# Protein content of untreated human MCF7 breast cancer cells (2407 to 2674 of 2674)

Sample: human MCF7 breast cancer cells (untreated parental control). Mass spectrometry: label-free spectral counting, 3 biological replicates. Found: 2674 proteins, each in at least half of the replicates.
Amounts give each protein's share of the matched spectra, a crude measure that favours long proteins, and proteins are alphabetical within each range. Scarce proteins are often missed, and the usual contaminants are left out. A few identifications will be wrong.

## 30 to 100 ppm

| Gene name | Accession | Protein |
| --- | --- | --- |
| ABCD3 | P28288 | ATP-binding cassette sub-family D member 3 |
| ACACA | Q13085 | Acetyl-CoA carboxylase 1 |
| ACADM | P11310 | Medium-chain specific acyl-CoA dehydrogenase, mitochondrial |
| ACOT1 | Q86TX2 | Acyl-coenzyme A thioesterase 1 |
| ACTR10 | Q9NZ32 | Actin-related protein 10 |
| ACTR3B | Q9P1U1 | Actin-related protein 3B |
| ADPGK | Q9BRR6 | ADP-dependent glucokinase |
| AGK | Q53H12 | Acylglycerol kinase, mitochondrial |
| AKT1S1 | Q96B36 | Proline-rich AKT1 substrate 1 |
| ALDH3A2 | P51648 | Aldehyde dehydrogenase family 3 member A2 |
| AP1M1 | Q9BXS5 | AP-1 complex subunit mu-1 |
| ARFGEF2 | Q9Y6D5 | Brefeldin A-inhibited guanine nucleotide-exchange protein 2 |
| ARHGEF1 | Q92888 | Rho guanine nucleotide exchange factor 1 |
| ARHGEF10 | O15013 | Rho guanine nucleotide exchange factor 10 |
| BCAR1 | P56945 | Breast cancer anti-estrogen resistance protein 1 |
| BLVRB | P30043 | Flavin reductase (NADPH) |
| BOLA1 | Q9Y3E2 | BolA-like protein 1 |
| BORCS5 | Q969J3 | BLOC-1-related complex subunit 5 |
| BORCS6 | Q96GS4 | BLOC-1-related complex subunit 6 |
| BPNT2 | Q9NX62 | Golgi-resident adenosine 3',5'-bisphosphate 3'-phosphatase |
| BRCA1 | P38398 | Breast cancer type 1 susceptibility protein |
| BRK1 | Q8WUW1 | Protein BRICK1 |
| BSDC1 | Q9NW68 | BSD domain-containing protein 1 |
| CACTIN | Q8WUQ7 | Splicing factor Cactin |
| CALCOCO2 | Q13137 | Calcium-binding and coiled-coil domain-containing protein 2 |
| CCNT1 | O60563 | Cyclin-T1 |
| CDK12 | Q9NYV4 | Cyclin-dependent kinase 12 |
| CDK5RAP3 | Q96JB5 | CDK5 regulatory subunit-associated protein 3 |
| CELSR1 | Q9NYQ6 | Cadherin EGF LAG seven-pass G-type receptor 1 |
| CELSR2 | Q9HCU4 | Cadherin EGF LAG seven-pass G-type receptor 2 |
| CERT1 | Q9Y5P4 | Ceramide transfer protein |
| CETN2 | P41208 | Centrin-2 |
| CHAF1A | Q13111 | Chromatin assembly factor 1 subunit A |
| CIT | O14578 | Citron Rho-interacting kinase |
| CNN2 | Q99439 | Calponin-2 |
| CRABP1 | P29762 | Cellular retinoic acid-binding protein 1 |
| CRACD | Q6ZU35 | Capping protein-inhibiting regulator of actin dynamics |
| CRKL | P46109 | Crk-like protein |
| CSNK2A2 | P19784 | Casein kinase II subunit alpha' |
| CTDSPL2 | Q05D32 | CTD small phosphatase-like protein 2 |
| CTU1 | Q7Z7A3 | Cytoplasmic tRNA 2-thiolation protein 1 |
| CYP51A1 | Q16850 | Lanosterol 14-alpha demethylase |
| CZIB | Q9NWV4 | CXXC motif containing zinc binding protein |
| DAP | P51397 | Death-associated protein 1 |
| DCTN5 | Q9BTE1 | Dynactin subunit 5 |
| DDX23 | Q9BUQ8 | Probable ATP-dependent RNA helicase DDX23 |
| DDX39A | O00148 | ATP-dependent RNA helicase DDX39A |
| DDX49 | Q9Y6V7 | Probable ATP-dependent RNA helicase DDX49 |
| DHCR24 | Q15392 | Delta(24)-sterol reductase |
| DHCR7 | Q9UBM7 | 7-dehydrocholesterol reductase |
| DHPS | P49366 | Deoxyhypusine synthase |
| DHRS7B | Q6IAN0 | Dehydrogenase/reductase SDR family member 7B |
| DHX36 | Q9H2U1 | ATP-dependent DNA/RNA helicase DHX36 |
| DIS3L2 | Q8IYB7 | DIS3-like exonuclease 2 |
| DNAJC19 | Q96DA6 | Mitochondrial import inner membrane translocase subunit TIM14 |
| DNAJC2 | Q99543 | DnaJ homolog subfamily C member 2 |
| DNAJC3 | Q13217 | DnaJ homolog subfamily C member 3 |
| EAPP | Q56P03 | E2F-associated phosphoprotein |
| EMC8 | O43402 | ER membrane protein complex subunit 8 |
| EMSY | Q7Z589 | BRCA2-interacting transcriptional repressor EMSY |
| EP400 | Q96L91 | E1A-binding protein p400 |
| EXOSC4 | Q9NPD3 | Exosome complex component RRP41 |
| FAM50A | Q14320 | Protein FAM50A |
| FAM83B | Q5T0W9 | Protein FAM83B |
| FAM91A1 | Q658Y4 | Protein FAM91A1 |
| FKBP8 | Q14318 | Peptidyl-prolyl cis-trans isomerase FKBP8 |
| FNBP1 | Q96RU3 | Formin-binding protein 1 |
| FSAF1 | Q8NDD1 | 40S small subunit processome assembly factor 1 |
| GAN | Q9H2C0 | Gigaxonin |
| GEMIN5 | Q8TEQ6 | Gem-associated protein 5 |
| GEMIN6 | Q8WXD5 | Gem-associated protein 6 |
| GPAT3 | Q53EU6 | Glycerol-3-phosphate acyltransferase 3 |
| GPX4 | P36969 | Phospholipid hydroperoxide glutathione peroxidase GPX4 |
| GTPBP10 | A4D1E9 | GTP-binding protein 10 |
| HACL1 | Q9UJ83 | 2-hydroxyacyl-CoA lyase 1 |
| HCCS | P53701 | Holocytochrome c-type synthase |
| HDDC3 | Q8N4P3 | Guanosine-3',5'-bis(diphosphate) 3'-pyrophosphohydrolase MESH1 |
| HEXIM1 | O94992 | Protein HEXIM1 |
| HIBCH | Q6NVY1 | 3-hydroxyisobutyryl-CoA hydrolase, mitochondrial |
| HMGCL | P35914 | Hydroxymethylglutaryl-CoA lyase, mitochondrial |
| HOOK2 | Q96ED9 | Protein Hook homolog 2 |
| HTT | P42858 | Huntingtin |
| IDH3A | P50213 | Isocitrate dehydrogenase [NAD] subunit alpha, mitochondrial |
| ILK | Q13418 | Scaffold protein ILK |
| ILKAP | Q9H0C8 | Integrin-linked kinase-associated serine/threonine phosphatase 2C |
| INPPL1 | O15357 | Phosphatidylinositol 3,4,5-trisphosphate 5-phosphatase 2 |
| INTS1 | Q8N201 | Integrator complex subunit 1 |
| IQSEC1 | Q6DN90 | IQ motif and SEC7 domain-containing protein 1 |
| ISOC2 | Q96AB3 | Isochorismatase domain-containing protein 2 |
| ISY1 | Q9ULR0 | Pre-mRNA-splicing factor ISY1 homolog |
| ITSN2 | Q9NZM3 | Intersectin-2 |
| KAT5 | Q92993 | Histone acetyltransferase KAT5 |
| KIFBP | Q96EK5 | KIF-binding protein |
| KLC2 | Q9H0B6 | Kinesin light chain 2 |
| KRAS | P01116 | GTPase KRas |
| KYAT3 | Q6YP21 | Kynurenine--oxoglutarate transaminase 3 |
| LACTB | P83111 | Serine beta-lactamase-like protein LACTB, mitochondrial |
| LACTB2 | Q53H82 | Endoribonuclease LACTB2 |
| LANCL2 | Q9NS86 | LanC-like protein 2 |
| LAS1L | Q9Y4W2 | Ribosomal biogenesis protein LAS1L |
| LRATD2 | Q96KN1 | Protein LRATD2 |
| LRCH1 | Q9Y2L9 | Leucine-rich repeat and calponin homology domain-containing protein 1 |
| LRRC41 | Q15345 | Leucine-rich repeat-containing protein 41 |
| LSM3 | P62310 | U6 snRNA-associated Sm-like protein LSm3 |
| LSR | Q86X29 | Lipolysis-stimulated lipoprotein receptor |
| LZIC | Q8WZA0 | Protein LZIC |
| LZTFL1 | Q9NQ48 | Leucine zipper transcription factor-like protein 1 |
| MAP3K7 | O43318 | Mitogen-activated protein kinase kinase kinase 7 |
| MAPRE1 | Q15691 | Microtubule-associated protein RP/EB family member 1 |
| MAX | P61244 | Protein max |
| MBD1 | Q9UIS9 | Methyl-CpG-binding domain protein 1 |
| MCAT | Q8IVS2 | Malonyl-CoA-acyl carrier protein transacylase, mitochondrial |
| MCCC1 | Q96RQ3 | Methylcrotonoyl-CoA carboxylase subunit alpha, mitochondrial |
| MEAF6 | Q9HAF1 | Chromatin modification-related protein MEAF6 |
| MED1 | Q15648 | Mediator of RNA polymerase II transcription subunit 1 |
| MED22 | Q15528 | Mediator of RNA polymerase II transcription subunit 22 |
| METAP1 | P53582 | Methionine aminopeptidase 1 |
| METTL2B | Q6P1Q9 | tRNA N(3)-cytidine methyltransferase METTL2B |
| MORF4L1 | Q9UBU8 | Mortality factor 4-like protein 1 |
| MPI | P34949 | Mannose-6-phosphate isomerase |
| MPST | P25325 | 3-mercaptopyruvate sulfurtransferase |
| MRPL16 | Q9NX20 | Large ribosomal subunit protein uL16m |
| MRPL23 | Q16540 | Large ribosomal subunit protein uL23m |
| MRPL40 | Q9NQ50 | Large ribosomal subunit protein mL40 |
| MRPS25 | P82663 | Small ribosomal subunit protein mS25 |
| MSI2 | Q96DH6 | RNA-binding protein Musashi homolog 2 |
| MSRB2 | Q9Y3D2 | Methionine-R-sulfoxide reductase B2, mitochondrial |
| MTMR1 | Q13613 | Phosphatidylinositol-3-phosphate phosphatase MTMR1 |
| MVK | Q03426 | Mevalonate kinase |
| MVP | Q14764 | Major vault protein |
| NAXE | Q8NCW5 | NAD(P)H-hydrate epimerase |
| NDUFAF2 | Q8N183 | NADH dehydrogenase [ubiquinone] 1 alpha subcomplex assembly factor 2 |
| NDUFS5 | O43920 | NADH dehydrogenase [ubiquinone] iron-sulfur protein 5 |
| NFATC2IP | Q8NCF5 | NFATC2-interacting protein |
| NFU1 | Q9UMS0 | NFU1 iron-sulfur cluster scaffold homolog, mitochondrial |
| NFYB | P25208 | Nuclear transcription factor Y subunit beta |
| NHSL3 | Q9P206 | NHS-like protein 3 |
| NIPSNAP1 | Q9BPW8 | Protein NipSnap homolog 1 |
| NKTR | P30414 | NK-tumor recognition protein |
| NMI | Q13287 | N-myc-interactor |
| NOL11 | Q9H8H0 | Nucleolar protein 11 |
| NOL9 | Q5SY16 | Polynucleotide 5'-hydroxyl-kinase NOL9 |
| NOTCH3 | Q9UM47 | Neurogenic locus notch homolog protein 3 |
| NPTN | Q9Y639 | Neuroplastin |
| NRDC | O43847 | Nardilysin |
| NUP88 | Q99567 | Nuclear pore complex protein Nup88 |
| ODR4 | Q5SWX8 | Protein odr-4 homolog |
| OSTF1 | Q92882 | Osteoclast-stimulating factor 1 |
| OTUB1 | Q96FW1 | Ubiquitin thioesterase OTUB1 |
| OXA1L | Q15070 | Mitochondrial inner membrane protein OXA1L |
| OXSR1 | O95747 | Serine/threonine-protein kinase OSR1 |
| PAF1 | Q8N7H5 | RNA polymerase II-associated factor 1 homolog |
| PAFAH1B3 | Q15102 | Platelet-activating factor acetylhydrolase IB subunit alpha1 |
| PAIP1 | Q9H074 | Polyadenylate-binding protein-interacting protein 1 |
| PAM16 | Q9Y3D7 | Mitochondrial import inner membrane translocase subunit TIM16 |
| PCLAF | Q15004 | PCNA-associated factor |
| PDCD10 | Q9BUL8 | Programmed cell death protein 10 |
| PDCD2L | Q9BRP1 | Programmed cell death protein 2-like |
| PDCD4 | Q53EL6 | Programmed cell death protein 4 |
| PDF | Q9HBH1 | Peptide deformylase, mitochondrial |
| PELP1 | Q8IZL8 | Proline-, glutamic acid- and leucine-rich protein 1 |
| PGRMC2 | O15173 | Membrane-associated progesterone receptor component 2 |
| PI4KB | Q9UBF8 | Phosphatidylinositol 4-kinase beta |
| PIP4K2A | P48426 | Phosphatidylinositol 5-phosphate 4-kinase type-2 alpha |
| PIP4K2C | Q8TBX8 | Phosphatidylinositol 5-phosphate 4-kinase type-2 gamma |
| PKN1 | Q16512 | Serine/threonine-protein kinase N1 |
| PMVK | Q15126 | Phosphomevalonate kinase |
| POLR1D | P0DPB6 | DNA-directed RNA polymerases I and III subunit RPAC2 |
| POLR1E | Q9GZS1 | DNA-directed RNA polymerase I subunit RPA49 |
| POLR2I | P36954 | DNA-directed RNA polymerase II subunit RPB9 |
| PPM1D | O15297 | Protein phosphatase 1D |
| PPP1CB | P62140 | Serine/threonine-protein phosphatase PP1-beta catalytic subunit |
| PPP2CA | P67775 | Serine/threonine-protein phosphatase 2A catalytic subunit alpha isoform |
| PPP2CB | P62714 | Serine/threonine-protein phosphatase 2A catalytic subunit beta isoform |
| PPP4R1 | Q8TF05 | Serine/threonine-protein phosphatase 4 regulatory subunit 1 |
| PRPF38B | Q5VTL8 | Pre-mRNA-splicing factor 38B |
| PTGES2 | Q9H7Z7 | Prostaglandin E synthase 2 |
| PTK2 | Q05397 | Focal adhesion kinase 1 |
| PTK7 | Q13308 | Inactive tyrosine-protein kinase 7 |
| PTPN23 | Q9H3S7 | Tyrosine-protein phosphatase non-receptor type 23 |
| PUS1 | Q9Y606 | Pseudouridylate synthase 1 homolog |
| PUS7 | Q96PZ0 | Pseudouridylate synthase 7 homolog |
| PXDN | Q92626 | Peroxidasin homolog |
| RAB11FIP1 | Q6WKZ4 | Rab11 family-interacting protein 1 |
| RAB32 | Q13637 | Ras-related protein Rab-32 |
| RARA | P10276 | Retinoic acid receptor alpha |
| RBM12 | Q9NTZ6 | RNA-binding protein 12 |
| RBM19 | Q9Y4C8 | Probable RNA-binding protein 19 |
| RBM3 | P98179 | RNA-binding protein 3 |
| RBM8A | Q9Y5S9 | RNA-binding protein 8A |
| RCC1 | P18754 | Regulator of chromosome condensation |
| REL | Q04864 | Proto-oncogene c-Rel |
| RHOG | P84095 | Rho-related GTP-binding protein RhoG |
| RIOK2 | Q9BVS4 | Serine/threonine-protein kinase RIO2 |
| RLIG1 | Q8N999 | RNA ligase 1 |
| RNASEH2A | O75792 | Ribonuclease H2 subunit A |
| RNF2 | Q99496 | E3 ubiquitin-protein ligase RING2 |
| ROCK1 | Q13464 | Rho-associated protein kinase 1 |
| RPN2 | P04844 | Dolichyl-diphosphooligosaccharide--protein glycosyltransferase subunit 2 |
| SAMD1 | Q6SPF0 | Sterile alpha motif domain-containing protein 1 |
| SCAMP4 | Q969E2 | Secretory carrier-associated membrane protein 4 |
| SEC61A1 | P61619 | Protein transport protein Sec61 subunit alpha isoform 1 |
| SERF2 | P84101 | Small EDRK-rich factor 2 |
| SERPINA3 | P01011 | Alpha-1-antichymotrypsin |
| SF3A3 | Q12874 | Splicing factor 3A subunit 3 |
| SFXN4 | Q6P4A7 | Sideroflexin-4 |
| SHC1 | P29353 | SHC-transforming protein 1 |
| SHPK | Q9UHJ6 | Sedoheptulokinase |
| SMAD3 | P84022 | Mothers against decapentaplegic homolog 3 |
| SNRPA | P09012 | U1 small nuclear ribonucleoprotein A |
| SNRPG | P62308 | Small nuclear ribonucleoprotein G |
| SNX9 | Q9Y5X1 | Sorting nexin-9 |
| SP1 | P08047 | Transcription factor Sp1 |
| SPAG1 | Q07617 | Sperm-associated antigen 1 |
| SPOUT1 | Q5T280 | 28S rRNA (uridine-N(3))-methyltransferase |
| SRFBP1 | Q8NEF9 | Serum response factor-binding protein 1 |
| SRP9 | P49458 | Signal recognition particle 9 kDa protein |
| SRPK1 | Q96SB4 | SRSF protein kinase 1 |
| SSH3 | Q8TE77 | Protein phosphatase Slingshot homolog 3 |
| SSR4 | P51571 | Translocon-associated protein subunit delta |
| STK39 | Q9UEW8 | STE20/SPS1-related proline-alanine-rich protein kinase |
| STX16 | O14662 | Syntaxin-16 |
| STX17 | P56962 | Syntaxin-17 |
| SURF6 | O75683 | Surfeit locus protein 6 |
| SYNPO2 | Q9UMS6 | Synaptopodin-2 |
| TAB3 | Q8N5C8 | TGF-beta-activated kinase 1 and MAP3K7-binding protein 3 |
| TADA3 | O75528 | Transcriptional adapter 3 |
| TARS2 | Q9BW92 | Threonine--tRNA ligase, mitochondrial |
| TAX1BP1 | Q86VP1 | Tax1-binding protein 1 |
| TAX1BP3 | O14907 | Tax1-binding protein 3 |
| TERF2 | Q15554 | Telomeric repeat-binding factor 2 |
| THOC5 | Q13769 | THO complex subunit 5 |
| THOP1 | P52888 | Thimet oligopeptidase |
| TIMM10B | Q9Y5J6 | Mitochondrial import inner membrane translocase subunit Tim10 B |
| TIMM13 | Q9Y5L4 | Mitochondrial import inner membrane translocase subunit Tim13 |
| TIMM29 | Q9BSF4 | Mitochondrial import inner membrane translocase subunit Tim29 |
| TIMMDC1 | Q9NPL8 | Complex I assembly factor TIMMDC1, mitochondrial |
| TJP2 | Q9UDY2 | Tight junction protein 2 |
| TLK1 | Q9UKI8 | Serine/threonine-protein kinase tousled-like 1 |
| TMED10 | P49755 | Transmembrane emp24 domain-containing protein 10 |
| TOMM6 | Q96B49 | Mitochondrial import receptor subunit TOM6 homolog |
| TRIP10 | Q15642 | Cdc42-interacting protein 4 |
| TRMT112 | Q9UI30 | Multifunctional methyltransferase subunit TRM112-like protein |
| TTF2 | Q9UNY4 | Transcription termination factor 2 |
| TXNDC9 | O14530 | Thioredoxin domain-containing protein 9 |
| UBE2K | P61086 | Ubiquitin-conjugating enzyme E2 K |
| UHRF1 | Q96T88 | E3 ubiquitin-protein ligase UHRF1 |
| UNC119B | A6NIH7 | Protein unc-119 homolog B |
| USP3 | Q9Y6I4 | Ubiquitin carboxyl-terminal hydrolase 3 |
| USP47 | Q96K76 | Ubiquitin carboxyl-terminal hydrolase 47 |
| VAMP2 | P63027 | Vesicle-associated membrane protein 2 |
| VAMP3 | Q15836 | Vesicle-associated membrane protein 3 |
| VPS26A | O75436 | Vacuolar protein sorting-associated protein 26A |
| VPS29 | Q9UBQ0 | Vacuolar protein sorting-associated protein 29 |
| VRK2 | Q86Y07 | Serine/threonine-protein kinase VRK2 |
| WASHC4 | Q2M389 | WASH complex subunit 4 |
| WDR33 | Q9C0J8 | pre-mRNA 3' end processing protein WDR33 |
| WDR36 | Q8NI36 | WD repeat-containing protein 36 |
| WDR75 | Q8IWA0 | WD repeat-containing protein 75 |
| WIZ | O95785 | Protein Wiz |
| YTHDF2 | Q9Y5A9 | YTH domain-containing family protein 2 |
| ZFAND1 | Q8TCF1 | AN1-type zinc finger protein 1 |
| ZFHX3 | Q15911 | Zinc finger homeobox protein 3 |
| ZMYM4 | Q5VZL5 | Zinc finger MYM-type protein 4 |
| ZNF579 | Q8NAF0 | Zinc finger protein 579 |
| ZNF703 | Q9H7S9 | Zinc finger protein 703 |
| ZW10 | O43264 | Centromere/kinetochore protein zw10 homolog |
| ZWINT | O95229 | Outer kinetochore KNL1 complex subunit ZWINT |